**Cell surface proteome of the human monocytic leukaemia cell line THP-1 [1-271 of 543]**

THP-1 is a human acute monocytic leukaemia cell line widely used as a model of monocytes. Unstimulated cells grown in serum-containing medium had their surface glycoproteins biotinylated on intact cells, and these were captured on streptavidin after lysis to enrich plasma membrane proteins.

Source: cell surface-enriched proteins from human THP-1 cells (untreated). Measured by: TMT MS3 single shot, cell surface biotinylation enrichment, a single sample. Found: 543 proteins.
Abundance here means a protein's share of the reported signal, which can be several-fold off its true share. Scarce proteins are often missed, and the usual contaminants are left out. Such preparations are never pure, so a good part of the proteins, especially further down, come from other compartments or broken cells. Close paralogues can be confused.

| rank | gene | name | abundance (%) | usual location |
| --- | --- | --- | --- | --- |
| 1 | PTPRC | Receptor-type tyrosine-protein phosphatase C | 3.8 | cell membrane and membrane raft |
| 2 | ANPEP | Aminopeptidase N | 2.9 | cell membrane |
| 3 | NCAM1 | Neural cell adhesion molecule 1 | 2.7 | cell membrane and secreted |
| 4 | NCAM2 | Neural cell adhesion molecule 2 | 2.4 | cell membrane |
| 5 | PECAM1 | Platelet endothelial cell adhesion molecule | 2.2 | cell membrane and membrane raft |
| 6 | ITGB1 | Integrin beta-1 | 2.1 | cell membrane and cell projection |
| 7 | LY75 | Lymphocyte antigen 75 | 1.8 | membrane |
| 8 | MRC2 | C-type mannose receptor 2 | 1.5 | membrane |
| 9 | ANO6 | Anoctamin-6 | 1.4 | cell membrane |
| 10 | ALCAM | CD166 antigen | 1.4 | cell membrane and cell projection |
| 11 | ITGB2 | Integrin beta-2 | 1.3 | cell membrane and membrane raft |
| 12 | ITGA4 | Integrin alpha-4 | 1.2 | membrane |
| 13 | PLXNB2 | Plexin-B2 | 1.1 | cell membrane |
| 14 | ITGAL | Integrin alpha-L | 1.1 | cell membrane |
| 15 | PTPRF | Receptor-type tyrosine-protein phosphatase F | 1.1 | membrane |
| 16 | SLC3A2 | Amino acid transporter heavy chain SLC3A2 | 1 | apical cell membrane and cell membrane |
| 17 | GGT1 | Glutathione hydrolase 1 proenzyme | 1 | cell membrane |
| 18 | IGF2R | Cation-independent mannose-6-phosphate receptor | 0.9 | Golgi and endosome membrane |
| 19 | ADGRL2 | Adhesion G protein-coupled receptor L2 | 0.87 | postsynaptic cell membrane |
| 20 | ITGAM | Integrin alpha-M | 0.84 | cell membrane and membrane raft |
| 21 | BSG | Basigin | 0.83 | melanosome and cell membrane |
| 22 | SPN | Leukosialin | 0.82 | membrane and cell projection |
| 23 | INSR | Insulin receptor | 0.82 | cell membrane and late endosome |
| 24 | ATP1A1 | Sodium/potassium-transporting ATPase subunit alpha-1 | 0.81 | cell membrane and basolateral cell membrane |
| 25 | ATP1B3 | Sodium/potassium-transporting ATPase subunit beta-3 | 0.78 | apical cell membrane and basolateral cell membrane |
| 26 | IL1RAP | Interleukin-1 receptor accessory protein | 0.77 | cell membrane and secreted |
| 27 | SLC2A5 | Solute carrier family 2, facilitated glucose transporter member 5 | 0.77 | apical cell membrane and cell membrane |
| 28 | CPM | Carboxypeptidase M | 0.75 | cell membrane |
| 29 | PTPRJ | Receptor-type tyrosine-protein phosphatase eta | 0.71 | cell membrane and cell projection |
| 30 | ADGRL3 | Adhesion G protein-coupled receptor L3 | 0.71 | cell membrane and postsynaptic cell membrane |
| 31 | RET | Proto-oncogene tyrosine-protein kinase receptor Ret | 0.7 | cell membrane and endosome membrane |
| 32 | ITGA5 | Integrin alpha-5 | 0.65 | cell membrane and cell junction |
| 33 | TLR2 | Toll-like receptor 2 | 0.61 | membrane and cytoplasmic vesicle |
| 34 | EMB | Embigin | 0.61 | cell membrane and synapse |
| 35 | DAG1 | Dystroglycan 1 | 0.6 | secreted and extracellular space |
| 36 | PTPRA | Receptor-type tyrosine-protein phosphatase alpha | 0.6 | cell membrane and cell junction |
| 37 | TFRC | Transferrin receptor protein 1 | 0.58 | cell membrane and melanosome |
| 38 | ATP1B1 | Sodium/potassium-transporting ATPase subunit beta-1 | 0.56 | cell membrane and apical cell membrane |
| 39 | SLC2A1 | Solute carrier family 2, facilitated glucose transporter member 1 | 0.56 | cell membrane and melanosome |
| 40 | ST14 | Suppressor of tumorigenicity 14 protein | 0.54 | membrane |
| 41 | CD46 | Membrane cofactor protein | 0.54 | cytoplasmic vesicle and secretory vesicle |
| 42 | CD44 | CD44 antigen | 0.54 | cell membrane and cell projection |
| 43 | MMP14 | Matrix metalloproteinase-14 | 0.53 | cell membrane and melanosome |
| 44 | CD93 | Complement component C1q receptor | 0.53 | cell membrane |
| 45 | ENG | Endoglin | 0.5 | cell membrane |
| 46 | CD38 | ADP-ribosyl cyclase/cyclic ADP-ribose hydrolase 1 | 0.49 | cell surface and membrane |
| 47 | ADGRE5 | Adhesion G protein-coupled receptor E5 | 0.49 | cell membrane and secreted |
| 48 | ADCY9 | Adenylate cyclase type 9 | 0.49 | cell membrane |
| 49 | MCEMP1 | Mast cell-expressed membrane protein 1 | 0.47 | membrane |
| 50 | VLDLR | Very low-density lipoprotein receptor | 0.45 | cell membrane and membrane |
| 51 | PLXND1 | Plexin-D1 | 0.44 | cell membrane and cell projection |
| 52 | ADAM17 | Disintegrin and metalloproteinase domain-containing protein 17 | 0.44 | cell membrane |
| 53 | ABCC4 | ATP-binding cassette sub-family C member 4 | 0.42 | basolateral cell membrane and apical cell membrane |
| 54 | DYNC1H1 | Cytoplasmic dynein 1 heavy chain 1 | 0.42 | cytoplasm and cytoskeleton |
| 55 | SLC4A2 | Anion exchange protein 2 | 0.41 | apical cell membrane and basolateral cell membrane |
| 56 | PLXNA1 | Plexin-A1 | 0.41 | cell membrane |
| 57 | NPTN | Neuroplastin | 0.4 | cell membrane and postsynaptic density |
| 58 | SIRPA | Tyrosine-protein phosphatase non-receptor type substrate 1 | 0.4 | membrane |
| 59 | CD244 | Natural killer cell receptor 2B4 | 0.4 | membrane and cell membrane |
| 60 | LILRB4 | Leukocyte immunoglobulin-like receptor subfamily B member 4 | 0.39 | cell membrane |
| 61 | ADAM10 | Disintegrin and metalloproteinase domain-containing protein 10 | 0.39 | cell membrane and Golgi |
| 62 | CD36 | Platelet glycoprotein 4 | 0.38 | cell membrane and membrane raft |
| 63 | SLC43A3 | Equilibrative nucleobase transporter 1 | 0.37 | basolateral cell membrane |
| 64 | EVI2B | Protein EVI2B | 0.37 | membrane |
| 65 | NECTIN2 | Nectin-2 | 0.37 | cell membrane |
| 66 | SCARB1 | Scavenger receptor class B member 1 | 0.37 | cell membrane and membrane |
| 67 | ROBO1 | Roundabout homolog 1 | 0.36 | cell membrane and cell projection |
| 68 | LGALS1 | Galectin-1 | 0.35 | secreted and extracellular space |
| 69 | ITGAX | Integrin alpha-X | 0.34 | membrane |
| 70 | SLC1A5 | Neutral amino acid transporter B(0) | 0.34 | cell membrane and melanosome |
| 71 | ATP13A3 | Polyamine-transporting ATPase 13A3 | 0.34 | recycling endosome membrane and early endosome membrane |
| 72 | ABCC1 | Multidrug resistance-associated protein 1 | 0.33 | cell membrane and basolateral cell membrane |
| 73 | CD300A | CMRF35-like molecule 8 | 0.33 | cell membrane |
| 74 | MYH9 | Myosin-9 | 0.33 | cytoplasm and cytoskeleton |
| 75 | SEMA4D | Semaphorin-4D | 0.33 | cell membrane |
| 76 | CD109 | CD109 antigen | 0.33 | cell membrane |
| 77 | PTGFRN | Prostaglandin F2 receptor negative regulator | 0.33 | endoplasmic reticulum and Golgi |
| 78 | CD276 | CD276 antigen | 0.33 | membrane |
| 79 | THBD | Thrombomodulin | 0.32 | membrane |
| 80 | FCGR1A | High affinity immunoglobulin gamma Fc receptor I | 0.32 | cell membrane |
| 81 | ENTPD1 | Ectonucleoside triphosphate diphosphohydrolase 1 | 0.31 | membrane and caveola |
| 82 | TUBA1B | Tubulin alpha-1B chain | 0.31 | cytoplasm and cytoskeleton |
| 83 | F11R | Junctional adhesion molecule A | 0.31 | cell junction and tight junction |
| 84 | LAIR1 | Leukocyte-associated immunoglobulin-like receptor 1 | 0.3 | cell membrane |
| 85 | CD300LF | CMRF35-like molecule 1 | 0.3 | cell membrane |
| 86 | CD47 | Leukocyte surface antigen CD47 | 0.3 | cell membrane |
| 87 | LILRB1 | Leukocyte immunoglobulin-like receptor subfamily B member 1 | 0.3 | cell membrane and secreted |
| 88 | MILR1 | Allergin-1 | 0.28 | cell membrane |
| 89 | EEF1A1P5 | Putative elongation factor 1-alpha-like 3 | 0.28 | cytoplasm |
| 90 | IL17RA | Interleukin-17 receptor A | 0.28 | cell membrane and secreted |
| 91 | CYBB | NADPH oxidase 2 | 0.26 | cell membrane |
| 92 | TMEM30A | Cell cycle control protein 50A | 0.26 | membrane and cell membrane |
| 93 | LNPEP | Leucyl-cystinyl aminopeptidase | 0.26 | cell membrane and secreted |
| 94 | SIRPB1 | Signal-regulatory protein beta-1 | 0.26 | cell membrane |
| 95 | CD84 | SLAM family member 5 | 0.26 | cell membrane |
| 96 | BCAM | Basal cell adhesion molecule | 0.25 | cell membrane |
| 97 | HSPA5 | Endoplasmic reticulum chaperone BiP | 0.25 | endoplasmic reticulum and melanosome |
| 98 | GPA33 | Cell surface A33 antigen | 0.25 | membrane |
| 99 | SLC12A2 | Solute carrier family 12 member 2 | 0.25 | basolateral cell membrane |
| 100 | SDC2 | Syndecan-2 | 0.24 | membrane |
| 101 | EFNB1 | Ephrin-B1 | 0.24 | cell membrane and membrane raft |
| 102 | CSF1R | Macrophage colony-stimulating factor 1 receptor | 0.24 | cell membrane |
| 103 | CD33 | Myeloid cell surface antigen CD33 | 0.23 | cell membrane and peroxisome |
| 104 | ITGAV | Integrin alpha-V | 0.23 | cell membrane and cell junction |
| 105 | SEMA4A | Semaphorin-4A | 0.23 | cell membrane |
| 106 | CD99 | CD99 antigen | 0.23 | membrane |
| 107 | SLITRK4 | SLIT and NTRK-like protein 4 | 0.23 | membrane and cell membrane |
| 108 | APLP2 | Amyloid beta precursor like protein 2 | 0.23 | cell membrane and nucleus |
| 109 | ABCA1 | Phospholipid-transporting ATPase ABCA1 | 0.22 | cell membrane and endosome |
| 110 | SLC1A4 | Neutral amino acid transporter A | 0.22 | membrane and melanosome |
| 111 | SLC25A5 | ADP/ATP translocase 2 | 0.21 | mitochondrion and membrane |
| 112 | FCGR2A | Low affinity immunoglobulin gamma Fc region receptor II-a | 0.21 | cell membrane |
| 113 | IL10RB | Interleukin-10 receptor subunit beta | 0.2 | membrane |
| 114 | SLC30A1 | Proton-coupled zinc antiporter SLC30A1 | 0.2 | cell membrane and basolateral cell membrane |
| 115 | LILRA2 | Leukocyte immunoglobulin-like receptor subfamily A member 2 | 0.2 | cell membrane and secreted |
| 116 | HLA-A | HLA class I histocompatibility antigen, A alpha chain | 0.2 | cell membrane and endoplasmic reticulum |
| 117 | HSPA8 | Heat shock cognate 71 kDa protein | 0.19 | cytoplasm and melanosome |
| 118 | RECK | Reversion-inducing cysteine-rich protein with Kazal motifs | 0.19 | cell membrane |
| 119 | ICAM1 | Intercellular adhesion molecule 1 | 0.19 | membrane |
| 120 | ECE1 | Endothelin-converting enzyme 1 | 0.18 | cell membrane |
| 121 | UBC | Polyubiquitin-C | 0.18 | cytoplasm and nucleus |
| 122 | ATRN | Attractin | 0.18 | cell membrane and secreted |
| 123 | SLC9A1 | Sodium/hydrogen exchanger 1 | 0.18 | cell membrane and basolateral cell membrane |
| 124 | TPBG | Trophoblast glycoprotein | 0.18 | cell membrane |
| 125 | GYPC | Glycophorin-C | 0.18 | cell membrane |
| 126 | CD58 | Lymphocyte function-associated antigen 3 | 0.18 | cell membrane |
| 127 | ADAM15 | Disintegrin and metalloproteinase domain-containing protein 15 | 0.17 | endomembrane system and cell junction |
| 128 | PVR | Poliovirus receptor | 0.17 | cell membrane and secreted |
| 129 | SLC29A1 | Equilibrative nucleoside transporter 1 | 0.17 | basolateral cell membrane and apical cell membrane |
| 130 | PTPRE | Receptor-type tyrosine-protein phosphatase epsilon | 0.17 | cell membrane and cytoplasm |
| 131 | CD55 | Complement decay-accelerating factor | 0.17 | cell membrane and secreted |
| 132 | SLC44A1 | Choline transporter-like protein 1 | 0.17 | cell membrane and mitochondrion |
| 133 | NECTIN1 | Nectin-1 | 0.16 | cell membrane and cell junction |
| 134 | IFNAR1 | Interferon alpha/beta receptor 1 | 0.16 | cell membrane and late endosome |
| 135 | CCR1 | C-C chemokine receptor type 1 | 0.16 | cell membrane |
| 136 | CDH2 | Cadherin-2 | 0.16 | cell membrane and sarcolemma |
| 137 | SLC7A1 | High affinity cationic amino acid transporter 1 | 0.16 | cell membrane |
| 138 | ACTC1 | Actin, alpha cardiac muscle 1 | 0.15 | cytoplasm and cytoskeleton |
| 139 | NCSTN | Nicastrin | 0.15 | membrane and cytoplasmic vesicle membrane |
| 140 | FASN | Fatty acid synthase | 0.15 | cytoplasm and melanosome |
| 141 | TUBB4B | Tubulin beta-4B chain | 0.15 | cytoplasm and cytoskeleton |
| 142 | SLC2A9 | Solute carrier family 2, facilitated glucose transporter member 9 | 0.15 | cell membrane and basolateral cell membrane |
| 143 | PTPRK | Receptor-type tyrosine-protein phosphatase kappa | 0.15 | cell junction and adherens junction |
| 144 | IL6R | Interleukin-6 receptor subunit alpha | 0.15 | cell membrane and secreted |
| 145 | SLC39A14 | Metal cation symporter ZIP14 | 0.14 | cell membrane and apical cell membrane |
| 146 | MFAP3 | Microfibril-associated glycoprotein 3 | 0.14 | cell membrane |
| 147 | PTPRG | Receptor-type tyrosine-protein phosphatase gamma | 0.14 | membrane |
| 148 | LDLR | Low-density lipoprotein receptor | 0.14 | cell membrane and membrane |
| 149 | M6PR | Cation-dependent mannose-6-phosphate receptor | 0.13 | lysosome |
| 150 | HLA-C | HLA class I histocompatibility antigen, C alpha chain | 0.13 | cell membrane and endoplasmic reticulum |
| 151 | LRRC4B | Leucine-rich repeat-containing protein 4B | 0.13 | membrane and presynaptic cell membrane |
| 152 | SLC5A6 | Sodium-dependent multivitamin transporter | 0.13 | cell membrane and apical cell membrane |
| 153 | TRHDE | Thyrotropin-releasing hormone-degrading ectoenzyme | 0.13 | membrane |
| 154 | SLC43A1 | Large neutral amino acids transporter small subunit 3 | 0.13 | cell membrane and apical cell membrane |
| 155 | SELPLG | P-selectin glycoprotein ligand 1 | 0.13 | membrane |
| 156 | FAM234A | Protein FAM234A | 0.13 | membrane |
| 157 | CD63 | CD63 antigen | 0.13 | cell membrane and lysosome |
| 158 | SLC19A1 | Reduced folate transporter | 0.13 | cell membrane and apical cell membrane |
| 159 | ABCB1 | ATP-dependent translocase ABCB1 | 0.13 | cell membrane and apical cell membrane |
| 160 | TSPAN14 | Tetraspanin-14 | 0.13 | cell membrane |
| 161 | P2RY2 | P2Y purinoceptor 2 | 0.13 | cell membrane |
| 162 | VSIR | V-type immunoglobulin domain-containing suppressor of T-cell activation | 0.12 | cell membrane |
| 163 | TNPO1 | Transportin-1 | 0.12 | cytoplasm and nucleus |
| 164 | XPO1 | Exportin-1 | 0.12 | cytoplasm and nucleus |
| 165 | SLC7A5 | Large neutral amino acids transporter small subunit 1 | 0.12 | apical cell membrane and cell membrane |
| 166 | ACE | Angiotensin-converting enzyme | 0.12 | cell membrane and cytoplasm |
| 167 | PLAUR | Urokinase plasminogen activator surface receptor | 0.12 | cell membrane and cell projection |
| 168 | PACC1 | Proton-activated chloride channel | 0.12 | cell membrane |
| 169 | PTK7 | Inactive tyrosine-protein kinase 7 | 0.11 | membrane and cell junction |
| 170 | SLC26A6 | Solute carrier family 26 member 6 | 0.11 | cell membrane and apical cell membrane |
| 171 | SLC22A16 | Solute carrier family 22 member 16 | 0.11 | cell membrane |
| 172 | APP | Amyloid-beta precursor protein | 0.11 | cell membrane and membrane |
| 173 | STEAP3 | Metalloreductase STEAP3 | 0.11 | endosome membrane |
| 174 | ATP2B4 | Plasma membrane calcium-transporting ATPase 4 | 0.11 | cell membrane and cell projection |
| 175 | SLAMF6 | SLAM family member 6 | 0.11 | cell membrane |
| 176 | ICAM3 | Intercellular adhesion molecule 3 | 0.11 | membrane |
| 177 | KIT | Mast/stem cell growth factor receptor Kit | 0.11 | cell membrane and cytoplasm |
| 178 | SLC2A3 | Solute carrier family 2, facilitated glucose transporter member 3 | 0.11 | cell membrane and perikaryon |
| 179 | ADGRA2 | Adhesion G protein-coupled receptor A2 | 0.1 | cell membrane and cell projection |
| 180 | EVI2A | Protein EVI2A | 0.1 | membrane |
| 181 | KPNB1 | Importin subunit beta-1 | 0.1 | cytoplasm and nucleus |
| 182 | FCGRT | IgG receptor FcRn large subunit p51 | 0.1 | cell membrane and endosome membrane |
| 183 | SLC38A2 | Sodium-coupled neutral amino acid symporter 2 | 0.099 | cell membrane |
| 184 | IL3RA | Interleukin-3 receptor subunit alpha | 0.099 | cell membrane |
| 185 | FLVCR1 | Choline/ethanolamine transporter FLVCR1 | 0.097 | cell membrane and mitochondrion |
| 186 | SEZ6L2 | Seizure 6-like protein 2 | 0.097 | cell membrane and endoplasmic reticulum |
| 187 | AHNAK | Neuroblast differentiation-associated protein AHNAK | 0.097 | nucleus |
| 188 | IPO5 | Importin-5 | 0.096 | cytoplasm and nucleus |
| 189 | IGSF8 | Immunoglobulin superfamily member 8 | 0.096 | cell membrane |
| 190 | CD70 | CD70 antigen | 0.094 | cell membrane |
| 191 | CD99L2 | CD99 antigen-like protein 2 | 0.094 | cell membrane and cell junction |
| 192 | BTN2A1 | Butyrophilin subfamily 2 member A1 | 0.093 | membrane |
| 193 | GAPDH | Glyceraldehyde-3-phosphate dehydrogenase | 0.093 | cytoplasm and cytosol |
| 194 | SLC12A6 | Solute carrier family 12 member 6 | 0.093 | cell membrane and basolateral cell membrane |
| 195 | SLITRK5 | SLIT and NTRK-like protein 5 | 0.092 | membrane |
| 196 | LAMP1 | Lysosome-associated membrane glycoprotein 1 | 0.091 | lysosome and endosome membrane |
| 197 | SEMA4B | Semaphorin-4B | 0.089 | membrane |
| 198 | TNFRSF1B | Tumor necrosis factor receptor superfamily member 1B | 0.088 | cell membrane and secreted |
| 199 | ICAM2 | Intercellular adhesion molecule 2 | 0.087 | membrane and cell projection |
| 200 | HLA-B | HLA class I histocompatibility antigen, B alpha chain | 0.086 | cell membrane and endoplasmic reticulum |
| 201 | ADCY7 | Adenylate cyclase type 7 | 0.086 | membrane |
| 202 | CD53 | Leukocyte surface antigen CD53 | 0.086 | cell membrane and cell junction |
| 203 | MMP15 | Matrix metalloproteinase-15 | 0.085 | membrane |
| 204 | HSP90AB1 | Heat shock protein HSP 90-beta | 0.085 | cytoplasm and melanosome |
| 205 | NRP1 | Neuropilin-1 | 0.085 | secreted and mitochondrion |
| 206 | LILRB2 | Leukocyte immunoglobulin-like receptor subfamily B member 2 | 0.085 | cell membrane |
| 207 | SLC20A2 | Sodium-dependent phosphate transporter 2 | 0.084 | cell membrane and apical cell membrane |
| 208 | HSP90AA1 | Heat shock protein HSP 90-alpha | 0.083 | nucleus and cytoplasm |
| 209 | CAND1 | Cullin-associated NEDD8-dissociated protein 1 | 0.083 | cytoplasm and nucleus |
| 210 | CD37 | Leukocyte antigen CD37 | 0.082 | cell membrane |
| 211 | SLC16A3 | Monocarboxylate transporter 4 | 0.082 | cell membrane and basolateral cell membrane |
| 212 | CD14 | Monocyte differentiation antigen CD14 | 0.081 | cell membrane and secreted |
| 213 | BST1 | ADP-ribosyl cyclase/cyclic ADP-ribose hydrolase 2 | 0.08 | cell membrane |
| 214 | ATP2A2 | Sarcoplasmic/endoplasmic reticulum calcium ATPase 2 | 0.08 | endoplasmic reticulum and sarcoplasmic reticulum membrane |
| 215 | ITGA6 | Integrin alpha-6 | 0.079 | cell membrane |
| 216 | CD82 | CD82 antigen | 0.079 | cell membrane and cytoplasmic vesicle |
| 217 | SEMA4C | Semaphorin-4C | 0.079 | postsynaptic density membrane and cytoplasmic vesicle |
| 218 | CD4 | T-cell surface glycoprotein CD4 | 0.078 | cell membrane |
| 219 | ITGB5 | Integrin beta-5 | 0.078 | cell membrane |
| 220 | SLC16A1 | Monocarboxylate transporter 1 | 0.077 | cell membrane and basolateral cell membrane |
| 221 | PLXDC2 | Plexin domain-containing protein 2 | 0.077 | membrane |
| 222 | CSF2RA | Granulocyte-macrophage colony-stimulating factor receptor subunit alpha | 0.076 | cell membrane and secreted |
| 223 | SLC25A3 | Solute carrier family 25 member 3 | 0.075 | mitochondrion |
| 224 | NCR3LG1 | Natural cytotoxicity triggering receptor 3 ligand 1 | 0.075 | cell membrane |
| 225 | CES1 | Liver carboxylesterase 1 | 0.074 | endoplasmic reticulum and cytoplasm |
| 226 | SDK1 | Protein sidekick-1 | 0.074 | cell membrane and synapse |
| 227 | IPO9 | Importin-9 | 0.073 | cytoplasm and nucleus |
| 228 | RPN1 | Dolichyl-diphosphooligosaccharide--protein glycosyltransferase subunit 1 | 0.073 | endoplasmic reticulum and melanosome |
| 229 | CD101 | Immunoglobulin superfamily member 2 | 0.073 | membrane |
| 230 | SLC12A7 | Solute carrier family 12 member 7 | 0.073 | cell membrane |
| 231 | PPIA | Peptidyl-prolyl cis-trans isomerase A | 0.071 | cytoplasm and secreted |
| 232 | SPPL2A | Signal peptide peptidase-like 2A | 0.07 | late endosome membrane and lysosome |
| 233 | TUBB6 | Tubulin beta-6 chain | 0.07 | cytoplasm and cytoskeleton |
| 234 | IFNGR1 | Interferon gamma receptor 1 | 0.069 | cell membrane |
| 235 | FLT3 | Receptor-type tyrosine-protein kinase FLT3 | 0.068 | membrane and endoplasmic reticulum |
| 236 | ITGA2 | Integrin alpha-2 | 0.067 | membrane |
| 237 | SLC6A8 | Sodium- and chloride-dependent creatine transporter 1 | 0.067 | cell membrane and apical cell membrane |
| 238 | CD1D | Antigen-presenting glycoprotein CD1d | 0.067 | cell membrane and basolateral cell membrane |
| 239 | GCN1 | Stalled ribosome sensor GCN1 | 0.067 | cytoplasm |
| 240 | SLC38A1 | Sodium-coupled neutral amino acid symporter 1 | 0.066 | cell membrane |
| 241 | TMEM123 | Porimin | 0.064 | membrane |
| 242 | CD151 | CD151 antigen | 0.063 | cell membrane |
| 243 | CLEC12A | C-type lectin domain family 12 member A | 0.061 | cell membrane |
| 244 | LRP8 | Low-density lipoprotein receptor-related protein 8 | 0.061 | cell membrane and secreted |
| 245 | SLC1A3 | Excitatory amino acid transporter 1 | 0.061 | cell membrane |
| 246 | P4HB | Protein disulfide-isomerase | 0.06 | endoplasmic reticulum and melanosome |
| 247 | FAS | Tumor necrosis factor receptor superfamily member 6 | 0.06 | cell membrane and membrane raft |
| 248 | TPCN1 | Two pore channel protein 1 | 0.059 | lysosome and endosome membrane |
| 249 | CSE1L | Exportin-2 | 0.059 | cytoplasm and nucleus |
| 250 | ITGB7 | Integrin beta-7 | 0.058 | cell membrane |
| 251 | RNF149 | E3 ubiquitin-protein ligase RNF149 | 0.058 | membrane |
| 252 | SLC5A3 | Sodium/myo-inositol cotransporter | 0.057 | apical cell membrane and basolateral cell membrane |
| 253 | CD209 | CD209 antigen | 0.056 | cell membrane and secreted |
| 254 | TRPV2 | Transient receptor potential cation channel subfamily V member 2 | 0.055 | cell membrane and cytoplasm |
| 255 | TUBB | Tubulin beta chain | 0.055 | cytoplasm and cytoskeleton |
| 256 | NOTCH2 | Neurogenic locus notch homolog protein 2 | 0.054 | cell membrane and nucleus |
| 257 | SLC38A5 | Sodium-coupled neutral amino acid transporter 5 | 0.053 | cell membrane |
| 258 | SLC7A11 | Cystine/glutamate transporter | 0.052 | cell membrane and cell projection |
| 259 | TGFBR1 | TGF-beta receptor type-1 | 0.052 | cell membrane and cell junction |
| 260 | CD86 | T-lymphocyte activation antigen CD86 | 0.052 | cell membrane |
| 261 | SLC20A1 | Sodium-dependent phosphate transporter 1 | 0.051 | cell membrane |
| 262 | SYPL1 | Synaptophysin-like protein 1 | 0.051 | cytoplasmic vesicle membrane and melanosome |
| 263 | HLA-F | HLA class I histocompatibility antigen, alpha chain F | 0.051 | cell membrane and early endosome membrane |
| 264 | PROCR | Endothelial protein C receptor | 0.05 | membrane |
| 265 | HSPD1 | 60 kDa heat shock protein, mitochondrial | 0.049 | mitochondrion |
| 266 | CD300C | CMRF35-like molecule 6 | 0.048 | cell membrane |
| 267 | SLC31A1 | High affinity copper uptake protein 1 | 0.048 | cell membrane and early endosome membrane |
| 268 | PODXL2 | Podocalyxin-like protein 2 | 0.048 | membrane |
| 269 | GNAI2 | Guanine nucleotide-binding protein G(i) subunit alpha-2 | 0.048 | cytoplasm and cytoskeleton |
| 270 | FBXW10 | F-box/WD repeat-containing protein 10 | 0.047 |  |
| 271 | F3 | Tissue factor | 0.047 | membrane and secreted |

CD45 (PTPRC), aminopeptidase N, PECAM1, the integrins ITGB1, ITGB2, ITGAL, ITGAM and ITGA4, and nutrient transporters such as SLC3A2, SLC2A1, SLC2A5 and the transferrin receptor are prominent, as expected for a proliferating myeloid line. Neural adhesion molecules NCAM1 and NCAM2 and the receptor kinase RET also rank high, which differs from primary blood monocytes. Values are each protein's percentage share of the total signal in the sample, not absolute amounts.